## NPC1 – NPC intracellular cholesterol transporter 1 in Callithrix jacchus [U3FMJ3]

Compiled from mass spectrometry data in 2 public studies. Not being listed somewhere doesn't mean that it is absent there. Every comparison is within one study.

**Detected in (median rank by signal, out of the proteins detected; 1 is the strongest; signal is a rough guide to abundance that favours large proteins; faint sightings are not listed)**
testis | #690 of 2500 (1 study)
testicular peritubular cells | #1300 of 2200 (1 study)

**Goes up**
bleomycin (25 µg/ml, 24 h, analysed after 10 days) vs DMSO vehicle — immortalized marmoset testicular peritubular cells (iMKTPC) in culture — 1.6-fold (n=4)